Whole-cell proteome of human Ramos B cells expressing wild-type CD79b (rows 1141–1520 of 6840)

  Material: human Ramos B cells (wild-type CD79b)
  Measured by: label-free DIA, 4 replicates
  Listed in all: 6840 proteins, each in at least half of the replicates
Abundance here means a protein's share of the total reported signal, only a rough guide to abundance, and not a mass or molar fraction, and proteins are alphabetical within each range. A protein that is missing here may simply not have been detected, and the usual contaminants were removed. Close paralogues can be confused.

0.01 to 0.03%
  A0A1W2PRB8 Cofactor required for Sp1 transcriptional activation subunit 6
  ABCF1 ATP-binding cassette sub-family F member 1 [Q8NE71]
  ABHD10 Palmitoyl-protein thioesterase ABHD10, mitochondrial [Q9NUJ1]
  ABL2 Tyrosine-protein kinase ABL2 [P42684]
  ACBD3 Golgi resident protein GCP60 [Q9H3P7]
  ADISSP Adipose-secreted signaling protein [Q9GZN8]
  ADSL Adenylosuccinate lyase [P30566]
  AGL Glycogen debranching enzyme [P35573]
  AHCYL1 S-adenosylhomocysteine hydrolase-like protein 1 [O43865]
  AK3 GTP:AMP phosphotransferase AK3, mitochondrial [Q9UIJ7]
  AKAP1 A-kinase anchor protein 1, mitochondrial [Q92667]
  AKT1 RAC-alpha serine/threonine-protein kinase [P31749]
  ALDH3A2 Aldehyde dehydrogenase family 3 member A2 [P51648]
  ALDH5A1 Succinate-semialdehyde dehydrogenase, mitochondrial [P51649]
  ALDH9A1 4-trimethylaminobutyraldehyde dehydrogenase [P49189]
  AP1M1 AP-1 complex subunit mu-1 [Q9BXS5]
  APBB1IP Amyloid beta A4 precursor protein-binding family B member 1-interacting protein [Q7Z5R6]
  API5 Apoptosis inhibitor 5 [Q9BZZ5]
  APIP Methylthioribulose-1-phosphate dehydratase [Q96GX9]
  APMAP Adipocyte plasma membrane-associated protein [Q9HDC9]
  ARAP1 Arf-GAP with Rho-GAP domain, ANK repeat and PH domain-containing protein 1 [Q96P48]
  ARHGAP45 Rho GTPase-activating protein 45 [Q92619]
  ARID2 AT-rich interactive domain-containing protein 2 [Q68CP9]
  ARMC1 Armadillo repeat-containing protein 1 [Q9NVT9]
  ATP1A3 Sodium/potassium-transporting ATPase subunit alpha-3 [P13637]
  ATP5F1E ATP synthase F(1) complex subunit epsilon, mitochondrial [P56381]
  ATP5MJ ATP synthase F(0) complex subunit j, mitochondrial [P56378]
  ATP5MK ATP synthase F(0) complex subunit k, mitochondrial [Q96IX5]
  ATRX Transcriptional regulator ATRX [P46100]
  B4GALT1 Beta-1,4-galactosyltransferase 1 [P15291]
  BID BH3-interacting domain death agonist [P55957]
  BRIX1 Ribosome biogenesis protein BRX1 homolog [Q8TDN6]
  BROX BRO1 domain-containing protein BROX [Q5VW32]
  BTF3L4 Transcription factor BTF3 homolog 4 [Q96K17]
  BTK Tyrosine-protein kinase BTK [Q06187]
  BUB1B Mitotic checkpoint serine/threonine-protein kinase BUB1 beta [O60566]
  BYSL Bystin [Q13895]
  BZW1 eIF5-mimic protein 2 [Q7L1Q6]
  CAMK1D Calcium/calmodulin-dependent protein kinase type 1D [Q8IU85]
  CAPN1 Calpain-1 catalytic subunit [P07384]
  CAPN7 Calpain-7 [Q9Y6W3]
  CAPNS1 Calpain small subunit 1 [P04632]
  CARS1 Cysteine--tRNA ligase, cytoplasmic [P49589]
  CASP3 Caspase-3 [P42574]
  CCAR1 Cell division cycle and apoptosis regulator protein 1 [Q8IX12]
  CCDC51 Mitochondrial potassium channel [Q96ER9]
  CD79A B-cell antigen receptor complex-associated protein alpha chain [P11912]
  CELF1 CUG triplet repeat, RNA binding protein 1, isoform CRA_c [G5EA30]
  CHD3 Chromodomain-helicase-DNA-binding protein 3 [Q12873]
  CHD7 Chromodomain-helicase-DNA-binding protein 7 [Q9P2D1]
  CHD9 Chromodomain-helicase-DNA-binding protein 9 [Q3L8U1]
  CIAO1 Probable cytosolic iron-sulfur protein assembly protein CIAO1 [O76071]
  CISD2 CDGSH iron-sulfur domain-containing protein 2 [Q8N5K1]
  CLIC1 Chloride intracellular channel protein 1 [O00299]
  CLIP1 CAP-Gly domain-containing linker protein 1 [P30622]
  CLSPN Claspin [Q9HAW4]
  CNDP2 Cytosolic non-specific dipeptidase [Q96KP4]
  CNOT1 CCR4-NOT transcription complex subunit 1 [A5YKK6]
  COPS5 COP9 signalosome complex subunit 5 [Q92905]
  COPS8 COP9 signalosome complex subunit 8 [Q99627]
  CORO1B Coronin-1B [Q9BR76]
  CPNE1 Copine-1 [Q99829]
  CPNE3 Copine-3 [O75131]
  CRK Adapter molecule crk [P46108]
  CRLF3 Cytokine receptor-like factor 3 [Q8IUI8]
  CRYZ Quinone oxidoreductase [Q08257]
  CSNK2A1 Casein kinase II subunit alpha [P68400]
  CUTA Protein CutA [O60888]
  CYB5B Cytochrome b5 type B [O43169]
  CYB5R3 NADH-cytochrome b5 reductase 3 [P00387]
  CYRIB CYFIP-related Rac1 interactor B [Q9NUQ9]
  DBT Lipoamide acyltransferase component of branched-chain alpha-keto acid dehydrogenase complex, mitochondrial [P11182]
  DCPS m7GpppX diphosphatase [Q96C86]
  DCTN1 Dynactin subunit 1 [Q14203]
  DCUN1D1 DCN1-like protein 1 [Q96GG9]
  DDB1 DNA damage-binding protein 1 [Q16531]
  DDX17 Probable ATP-dependent RNA helicase DDX17 [Q92841]
  DDX23 Probable ATP-dependent RNA helicase DDX23 [Q9BUQ8]
  DEK Protein DEK [P35659]
  DERL1 Derlin-1 [Q9BUN8]
  DHCR24 Delta(24)-sterol reductase [Q15392]
  DHCR7 7-dehydrocholesterol reductase [Q9UBM7]
  DHX37 Probable ATP-dependent RNA helicase DHX37 [Q8IY37]
  DIABLO Diablo IAP-binding mitochondrial protein [Q9NR28]
  DKC1 H/ACA ribonucleoprotein complex subunit DKC1 [O60832]
  DNAJC10 DnaJ homolog subfamily C member 10 [Q8IXB1]
  DNAJC19 Mitochondrial import inner membrane translocase subunit TIM14 [Q96DA6]
  DNM1L Dynamin-1-like protein [O00429]
  DNMT1 DNA (cytosine-5)-methyltransferase 1 [P26358]
  DOCK2 Dedicator of cytokinesis protein 2 [Q92608]
  DRG1 Developmentally-regulated GTP-binding protein 1 [Q9Y295]
  DRG2 Developmentally-regulated GTP-binding protein 2 [P55039]
  DST Dystonin [A0A7P0T890]
  DTYMK Thymidylate kinase [P23919]
  DYNC1LI1 Cytoplasmic dynein 1 light intermediate chain 1 [Q9Y6G9]
  ECHS1 Enoyl-CoA hydratase, mitochondrial [P30084]
  EDC4 Enhancer of mRNA-decapping protein 4 [Q6P2E9]
  EIF3F Eukaryotic translation initiation factor 3 subunit F [O00303]
  EIF4ENIF1 Eukaryotic translation initiation factor 4E transporter [Q9NRA8]
  ELMO1 Engulfment and cell motility protein 1 [Q92556]
  ELOB Elongin-B [Q15370]
  ELP3 Elongator complex protein 3 [Q9H9T3]
  EMD Emerin [P50402]
  EPB41 Protein 4.1 [P11171]
  ERH Enhancer of rudimentary homolog [P84090]
  ERP44 Endoplasmic reticulum resident protein 44 [Q9BS26]
  EXOC7 Exocyst complex component 7 [A0A0A0MSB8]
  FADS2 Acyl-CoA 6-desaturase [O95864]
  FAHD2A Oxaloacetate tautomerase FAHD2A, mitochondrial [Q96GK7]
  FAM107B Protein FAM107B [Q9H098]
  FAM98B Protein FAM98B [Q52LJ0]
  FHOD1 FH1/FH2 domain-containing protein 1 [Q9Y613]
  FKBP11 Peptidyl-prolyl cis-trans isomerase FKBP11 [Q9NYL4]
  FKBP15 FK506-binding protein 15 [Q5T1M5]
  FKBP2 Peptidyl-prolyl cis-trans isomerase FKBP2 [P26885]
  FOXK1 Forkhead box protein K1 [P85037]
  FOXP4 Forkhead box protein P4 [Q8IVH2]
  FUT8 Alpha-(1,6)-fucosyltransferase [Q9BYC5]
  GATAD2B Transcriptional repressor p66-beta [Q8WXI9]
  GCDH Glutaryl-CoA dehydrogenase, mitochondrial [Q92947]
  GEMIN5 Gem-associated protein 5 [Q8TEQ6]
  GGH Gamma-glutamyl hydrolase [Q92820]
  GLS Glutaminase kidney isoform, mitochondrial [O94925]
  GMFG Glia maturation factor gamma [O60234]
  GNPDA1 Glucosamine-6-phosphate deaminase 1 [P46926]
  GPAA1 GPI-anchor transamidase component GPAA1 [O43292]
  GPS1 COP9 signalosome complex subunit 1 [Q13098]
  GRAP GRB2-related adapter protein [Q13588]
  GXYLT1 Glucoside xylosyltransferase 1 [Q4G148]
  H2AC21 Histone H2A type 2-B [Q8IUE6]
  HARS1 Histidine--tRNA ligase, cytoplasmic [P12081]
  HCFC1 Host cell factor 1 [P51610]
  HDAC2 Histone deacetylase 2 [Q92769]
  HDHD5 Haloacid dehalogenase-like hydrolase domain-containing 5 [Q9BXW7]
  HERC4 Probable E3 ubiquitin-protein ligase HERC4 [Q5GLZ8]
  HERPUD1 Homocysteine-responsive endoplasmic reticulum-resident ubiquitin-like domain member 1 protein [Q15011]
  HIRIP3 HIRA-interacting protein 3 [Q9BW71]
  HK2 Hexokinase-2 [P52789]
  HLA-DPB1 HLA class II histocompatibility antigen, DP beta 1 chain [P04440]
  HM13 Signal peptide peptidase [Q8TCT9]
  HMGA1 High mobility group protein HMG-I/HMG-Y [P17096]
  HMGB3 High mobility group protein B3 [O15347]
  HNRNPA0 Heterogeneous nuclear ribonucleoprotein A0 [Q13151]
  HNRNPR Heterogeneous nuclear ribonucleoprotein R [O43390]
  HNRNPUL2 Heterogeneous nuclear ribonucleoprotein U-like protein 2 [Q1KMD3]
  HSD17B12 Very-long-chain 3-oxoacyl-CoA reductase [Q53GQ0]
  HSPA1L Heat shock 70 kDa protein 1-like [P34931]
  IARS2 Isoleucine--tRNA ligase, mitochondrial [Q9NSE4]
  IDH1 Isocitrate dehydrogenase [NADP] cytoplasmic [O75874]
  IDI1 Isopentenyl-diphosphate Delta-isomerase 1 [Q13907]
  IFI16 Gamma-interferon-inducible protein 16 [Q16666]
  IGF2BP3 Insulin-like growth factor 2 mRNA-binding protein 3 [O00425]
  IKZF1 IKAROS family zinc finger 1 [A0A8V8TNQ0]
  IKZF3 Zinc finger protein Aiolos [Q9UKT9]
  IPO4 Importin-4 [Q8TEX9]
  IPO7 Importin-7 [O95373]
  ISG20 Interferon-stimulated gene 20 kDa protein [Q96AZ6]
  ITSN2 Intersectin-2 [Q9NZM3]
  JPT2 Jupiter microtubule associated homolog 2 [Q9H910]
  KAT2A Histone acetyltransferase KAT2A [Q92830]
  KIF23 Kinesin-like protein KIF23 [Q02241]
  KNTC1 Kinetochore-associated protein 1 [P50748]
  KPNA3 Importin subunit alpha-4 [O00505]
  KTN1 Kinectin [Q86UP2]
  LCK Tyrosine-protein kinase Lck [P06239]
  LEMD2 LEM domain-containing protein 2 [Q8NC56]
  LIMD2 LIM domain-containing protein 2 [Q9BT23]
  LIPE Hormone-sensitive lipase [Q05469]
  LPIN1 Phosphatidate phosphatase LPIN1 [Q14693]
  LRRC47 Leucine-rich repeat-containing protein 47 [Q8N1G4]
  LRRFIP1 Leucine-rich repeat flightless-interacting protein 1 [Q32MZ4]
  LSM12 Protein LSM12 [Q3MHD2]
  LSM4 U6 snRNA-associated Sm-like protein LSm4 [V9GZ56]
  M6PR Cation-dependent mannose-6-phosphate receptor [P20645]
  MACF1 Microtubule actin crosslinking factor 1 [H3BPE1]
  MAGT1 Dolichyl-diphosphooligosaccharide--protein glycosyltransferase subunit MAGT1 [Q9H0U3]
  MAP1B Microtubule-associated protein 1B [P46821]
  MAPRE2 Microtubule-associated protein RP/EB family member 2 [Q15555]
  MATR3 Matrin 3 [A8MXP9]
  MCCC1 Methylcrotonoyl-CoA carboxylase subunit alpha, mitochondrial [Q96RQ3]
  MCMBP Mini-chromosome maintenance complex-binding protein [Q9BTE3]
  METAP1 Methionine aminopeptidase 1 [P53582]
  METAP2 Methionine aminopeptidase 2 [P50579]
  MIX23 Protein MIX23 [Q4VC31]
  MMGT1 ER membrane protein complex subunit 5 [Q8N4V1]
  MRPL24 Large ribosomal subunit protein uL24m [Q96A35]
  MRPS17 Small ribosomal subunit protein uS17m [Q9Y2R5]
  MRPS22 Small ribosomal subunit protein mS22 [P82650]
  MRPS24 Small ribosomal subunit protein uS3m [Q96EL2]
  MRPS5 Mitochondrial ribosomal protein S5 [A0A8Q3SIP9]
  MRPS7 Small ribosomal subunit protein uS7m [Q9Y2R9]
  MS4A1 B-lymphocyte antigen CD20 [P11836]
  MT-ATP8 ATP synthase F(0) complex subunit 8 [P03928]
  MT-ND4 NADH-ubiquinone oxidoreductase chain 4 [P03905]
  MTHFD1L formate--tetrahydrofolate ligase [A0A087WVM4]
  MTREX Exosome RNA helicase MTR4 [P42285]
  MTX2 Metaxin-2 [O75431]
  MYBBP1A Myb-binding protein 1A [Q9BQG0]
  MYDGF Myeloid-derived growth factor [Q969H8]
  MYH10 Myosin-10 [P35580]
  MYO18A Unconventional myosin-XVIIIa [Q92614]
  NAPG Gamma-soluble NSF attachment protein [Q99747]
  NAXE NAD(P)H-hydrate epimerase [Q8NCW5]
  NBAS NBAS subunit of NRZ tethering complex [A2RRP1]
  NBEAL2 Neurobeachin-like protein 2 [Q6ZNJ1]
  NCAPG Condensin complex subunit 3 [Q9BPX3]
  NCKAP1L Nck-associated protein 1-like [P55160]
  NCLN BOS complex subunit NCLN [Q969V3]
  NCOR1 Nuclear receptor corepressor 1 [O75376]
  NDUFA12 NADH dehydrogenase [ubiquinone] 1 alpha subcomplex subunit 12 [Q9UI09]
  NDUFA6 NADH dehydrogenase [ubiquinone] 1 alpha subcomplex subunit 6 [P56556]
  NDUFA9 NADH dehydrogenase [ubiquinone] 1 alpha subcomplex subunit 9, mitochondrial [Q16795]
  NDUFB4 NADH dehydrogenase [ubiquinone] 1 beta subcomplex subunit 4 [O95168]
  NDUFC2 NADH dehydrogenase [ubiquinone] 1 subunit C2 [O95298]
  NDUFS1 NADH-ubiquinone oxidoreductase 75 kDa subunit, mitochondrial [P28331]
  NDUFS3 NADH dehydrogenase [ubiquinone] iron-sulfur protein 3, mitochondrial [O75489]
  NDUFS6 NADH dehydrogenase [ubiquinone] iron-sulfur protein 6, mitochondrial [O75380]
  NDUFV2 NADH dehydrogenase [ubiquinone] flavoprotein 2, mitochondrial [P19404]
  NFX1 Transcriptional repressor NF-X1 [Q12986]
  NIT2 Omega-amidase NIT2 [Q9NQR4]
  NPLOC4 NPL4 homolog, ubiquitin recognition factor [A0A994J7H4]
  NSF Vesicle-fusing ATPase [P46459]
  NT5C3A Cytosolic 5'-nucleotidase 3A [Q9H0P0]
  NUCKS1 Nuclear ubiquitous casein and cyclin-dependent kinase substrate 1 [Q9H1E3]
  NUDCD1 NudC domain-containing protein 1 [Q96RS6]
  NUDT9 ADP-ribose pyrophosphatase, mitochondrial [Q9BW91]
  NUGGC Nuclear GTPase SLIP-GC [Q68CJ6]
  OTUD6B Deubiquitinase OTUD6B [Q8N6M0]
  OTULIN Ubiquitin thioesterase otulin [Q96BN8]
  PCIF1 mRNA (2'-O-methyladenosine-N(6)-)-methyltransferase [Q9H4Z3]
  PCNP PEST proteolytic signal-containing nuclear protein [Q8WW12]
  PCYT2 Ethanolamine-phosphate cytidylyltransferase [Q99447]
  PDCD6 Programmed cell death protein 6 [O75340]
  PDHA1 Pyruvate dehydrogenase E1 component subunit alpha, somatic form, mitochondrial [P08559]
  PDHB Pyruvate dehydrogenase E1 component subunit beta, mitochondrial [P11177]
  PDK3 [Pyruvate dehydrogenase (acetyl-transferring)] kinase isozyme 3, mitochondrial [Q15120]
  PDS5A Sister chromatid cohesion protein PDS5 homolog A [Q29RF7]
  PDXK Pyridoxal kinase [O00764]
  PFDN2 Prefoldin subunit 2 [Q9UHV9]
  PFKL ATP-dependent 6-phosphofructokinase, liver type [P17858]
  PGRMC1 Membrane-associated progesterone receptor component 1 [O00264]
  PHKA2 Phosphorylase b kinase regulatory subunit alpha, liver isoform [P46019]
  PIK3AP1 Phosphoinositide 3-kinase adapter protein 1 [Q6ZUJ8]
  PIK3CD Phosphatidylinositol 4,5-bisphosphate 3-kinase catalytic subunit delta isoform [O00329]
  PITHD1 PITH domain-containing protein 1 [Q9GZP4]
  PLRG1 Pleiotropic regulator 1 [O43660]
  POLDIP2 Polymerase delta-interacting protein 2 [Q9Y2S7]
  POLG DNA polymerase subunit gamma-1 [P54098]
  POLR2B DNA-directed RNA polymerase II subunit RPB2 [P30876]
  POLR2H DNA-directed RNA polymerases I, II, and III subunit RPABC3 [P52434]
  PPME1 Protein phosphatase methylesterase 1 [Q9Y570]
  PRKAR2A cAMP-dependent protein kinase type II-alpha regulatory subunit [P13861]
  PRPF38B Pre-mRNA-splicing factor 38B [Q5VTL8]
  PRPF8 Pre-mRNA-processing-splicing factor 8 [Q6P2Q9]
  PRRC1 Protein PRRC1 [Q96M27]
  PSMB3 Proteasome subunit beta type-3 [P49720]
  PSMF1 Proteasome inhibitor PI31 subunit [Q5QPM7]
  PSPH Phosphoserine phosphatase [P78330]
  PTPA Serine/threonine-protein phosphatase 2A activator [A0A804CD06]
  PUF60 Poly(U)-binding-splicing factor PUF60 [E9PQ56]
  PYM1 Partner of Y14 and mago [Q9BRP8]
  RANBP3 Ran-binding protein 3 [Q9H6Z4]
  RANGAP1 Ran GTPase-activating protein 1 [P46060]
  RBM12 RNA-binding protein 12 [Q9NTZ6]
  RBM14 RNA-binding protein 14 [Q96PK6]
  RBM25 RNA-binding protein 25 [P49756]
  RBM26 RNA binding motif protein 26 [A0A087X0H9]
  RFC2 Replication factor C subunit 2 [P35250]
  RFC3 Replication factor C subunit 3 [P40938]
  RFK Riboflavin kinase [Q969G6]
  RGCC Regulator of cell cycle RGCC [Q9H4X1]
  RGS14 Regulator of G-protein signaling 14 [O43566]
  RHOG Rho-related GTP-binding protein RhoG [P84095]
  RNASEH2A Ribonuclease H2 subunit A [O75792]
  RNASEH2B Ribonuclease H2 subunit B [Q5TBB1]
  RNF113A E3 ubiquitin-protein ligase RNF113A [O15541]
  RNF20 E3 ubiquitin-protein ligase BRE1A [Q5VTR2]
  RO60 RNA-binding protein RO60 [P10155]
  RPA1 Replication protein A 70 kDa DNA-binding subunit [P27694]
  RPP25L Ribonuclease P protein subunit p25-like protein [Q8N5L8]
  RSL1D1 Ribosomal L1 domain-containing protein 1 [O76021]
  RTN4IP1 NAD(P)H oxidoreductase RTN4IP1, mitochondrial [Q8WWV3]
  SAE1 SUMO-activating enzyme subunit 1 [Q9UBE0]
  SART3 Spliceosome associated factor 3, U4/U6 recycling protein [Q15020]
  SASH3 SAM and SH3 domain-containing protein 3 [O75995]
  SCAMP3 Secretory carrier-associated membrane protein 3 [O14828]
  SCD Stearoyl-CoA desaturase [O00767]
  SEC22B Vesicle-trafficking protein SEC22b [O75396]
  SEC23A Protein transport protein Sec23A [Q15436]
  SEC23IP SEC23-interacting protein [Q9Y6Y8]
  SEC24C Protein transport protein Sec24C [P53992]
  SF3A1 Splicing factor 3A subunit 1 [Q15459]
  SH3BGRL Adapter SH3BGRL [O75368]
  SH3BP1 SH3 domain-binding protein 1 [Q9Y3L3]
  SH3GLB1 Endophilin-B1 [Q9Y371]
  SH3GLB2 Endophilin-B2 [Q9NR46]
  SIN3A Paired amphipathic helix protein Sin3a [Q96ST3]
  SLC1A5 Neutral amino acid transporter B(0) [Q15758]
  SLC25A6 ADP/ATP translocase 3 [P12236]
  SLC7A5 Large neutral amino acids transporter small subunit 1 [Q01650]
  SMARCD2 SWI/SNF-related matrix-associated actin-dependent regulator of chromatin subfamily D member 2 [Q92925]
  SMC1A Structural maintenance of chromosomes protein 1A [Q14683]
  SMN1 Survival motor neuron protein [Q16637]
  SNAP23 Synaptosomal-associated protein 23 [O00161]
  SNRNP40 U5 small nuclear ribonucleoprotein 40 kDa protein [Q96DI7]
  SNRNP70 U1 small nuclear ribonucleoprotein 70 kDa [P08621]
  SNRPA U1 small nuclear ribonucleoprotein A [P09012]
  SNW1 SNW domain-containing protein 1 [Q13573]
  SON Protein SON [P18583]
  SPAG9 C-Jun-amino-terminal kinase-interacting protein 4 [O60271]
  SRI Sorcin [P30626]
  SRPRA Signal recognition particle receptor subunit alpha [P08240]
  SRRM2 Serine/arginine repetitive matrix protein 2 [Q9UQ35]
  SRSF4 Serine/arginine-rich splicing factor 4 [Q08170]
  SRSF6 Serine/arginine-rich splicing factor 6 [Q13247]
  ST6GAL1 Beta-galactoside alpha-2,6-sialyltransferase 1 [P15907]
  STAMBP STAM-binding protein [O95630]
  STAT1 Signal transducer and activator of transcription 1-alpha/beta [P42224]
  STAU1 Double-stranded RNA-binding protein Staufen homolog 1 [O95793]
  STK24 Serine/threonine-protein kinase 24 [Q9Y6E0]
  STXBP6 Syntaxin-binding protein 6 [Q8NFX7]
  SUB1 Activated RNA polymerase II transcriptional coactivator p15 [P53999]
  SYAP1 Synapse-associated protein 1 [Q96A49]
  SYK Tyrosine-protein kinase SYK [P43405]
  SYMPK Symplekin [Q92797]
  TACC1 Transforming acidic coiled-coil-containing protein 1 [O75410]
  TAF15 TATA-binding protein-associated factor 2N [Q92804]
  TARDBP TAR DNA-binding protein 43 [Q13148]
  TBC1D4 TBC1 domain family member 4 [O60343]
  TBCB Tubulin-folding cofactor B [Q99426]
  TBRG4 FAST kinase domain-containing protein 4 [Q969Z0]
  TCEA1 Transcription elongation factor A protein 1 [P23193]
  TCF25 Ribosome quality control complex subunit TCF25 [Q9BQ70]
  TKFC Triokinase/FMN cyclase [Q3LXA3]
  TLK1 Serine/threonine-protein kinase tousled-like 1 [Q9UKI8]
  TM9SF3 Transmembrane 9 superfamily member 3 [Q9HD45]
  TM9SF4 Transmembrane 9 superfamily member 4 [Q92544]
  TMA7 Translation machinery-associated protein 7 [Q9Y2S6]
  TMED5 Transmembrane emp24 domain-containing protein 5 [Q9Y3A6]
  TMEM205 Transmembrane protein 205 [Q6UW68]
  TMEM30A Cell cycle control protein 50A [Q9NV96]
  TMSB10 Thymosin beta-10 [P63313]
  TMX1 Thioredoxin-related transmembrane protein 1 [Q9H3N1]
  TNPO1 Transportin-1 [Q92973]
  TOP2A DNA topoisomerase 2-alpha [P11388]
  TPP1 Tripeptidyl-peptidase 1 [O14773]
  TRAM1 Translocating chain-associated membrane protein 1 [Q15629]
  TRIM25 E3 ubiquitin/ISG15 ligase TRIM25 [Q14258]
  TRIP11 Thyroid receptor-interacting protein 11 [Q15643]
  TRIR Telomerase RNA component interacting RNase [Q9BQ61]
  TSFM Elongation factor Ts, mitochondrial [P43897]
  TSNAX Translin-associated protein X [Q99598]
  TTC1 Tetratricopeptide repeat protein 1 [Q99614]
  U2AF1 Splicing factor U2AF 35 kDa subunit [Q01081]
  U2SURP U2 snRNP-associated SURP motif-containing protein [O15042]
  UBA2 SUMO-activating enzyme subunit 2 [Q9UBT2]
  UBAP2L Ubiquitin-associated protein 2-like [Q14157]
  UBE2G1 Ubiquitin-conjugating enzyme E2 G1 [P62253]
  UBE2M NEDD8-conjugating enzyme Ubc12 [P61081]
  UBE2S Ubiquitin-conjugating enzyme E2 S [Q16763]
  UBE2Z Ubiquitin-conjugating enzyme E2 Z [Q9H832]
  UGDH UDP-glucose 6-dehydrogenase [O60701]
  UMPS Uridine 5'-monophosphate synthase [P11172]
  UPF3B Regulator of nonsense transcripts 3B [Q9BZI7]
  USP9X Ubiquitin carboxyl-terminal hydrolase 9X [Q93008]
  VASP Vasodilator-stimulated phosphoprotein [P50552]
  VBP1 Prefoldin subunit 3 [P61758]
  VPS45 Vacuolar protein sorting-associated protein 45 [Q9NRW7]
  VPS4B Vacuolar protein sorting-associated protein 4B [O75351]
  WDR18 WD repeat-containing protein 18 [Q9BV38]
  WDR5 WD repeat-containing protein 5 [P61964]
  WDR77 Methylosome protein WDR77 [Q9BQA1]
  XPO7 Exportin-7 [Q9UIA9]
  XRN2 5'-3' exoribonuclease 2 [Q9H0D6]
  YTHDF2 YTH domain-containing family protein 2 [Q9Y5A9]
  ZMAT2 Zinc finger matrin-type protein 2 [Q96NC0]
  ZMPSTE24 CAAX prenyl protease 1 homolog [O75844]
  ZNF516 Zinc finger protein 516 [Q92618]
  ZNF598 E3 ubiquitin-protein ligase ZNF598 [Q86UK7]
  ZZZ3 ZZ-type zinc finger-containing protein 3 [Q8IYH5]